**Carboxylic ester hydrolase (cest-32) in Caenorhabditis elegans**

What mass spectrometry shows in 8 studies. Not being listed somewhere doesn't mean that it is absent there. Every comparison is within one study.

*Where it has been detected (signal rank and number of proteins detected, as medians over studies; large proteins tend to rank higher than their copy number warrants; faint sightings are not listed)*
whole animal: rank 2100 of 4700 (4 studies, 1400 to 2900)
young adult: rank 2500 of 4900 (1 study)
whole organism: rank 3100 of 5200 (2 studies, 3000 to 3200)

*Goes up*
day 6 vs day 0, wild type, in insoluble protein aggregates from Caenorhabditis elegans: 2.4-fold (n=3)